## map3k15 (mitogen-activated protein kinase kinase kinase), Danio rerio

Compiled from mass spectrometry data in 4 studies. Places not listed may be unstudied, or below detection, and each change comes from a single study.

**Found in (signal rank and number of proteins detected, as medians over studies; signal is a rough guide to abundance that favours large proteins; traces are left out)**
larval trunk | no. 3000 of 6800 (1 study)
ventricle | no. 3000 of 5000 (1 study)
sperm | no. 3000 of 4700 (1 study)

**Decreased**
zebrafish PAC2 embryonic cell line cultured cells | day 28 (late stationary phase) vs day 4 (early exponential phase) | 1.9-fold (n=3)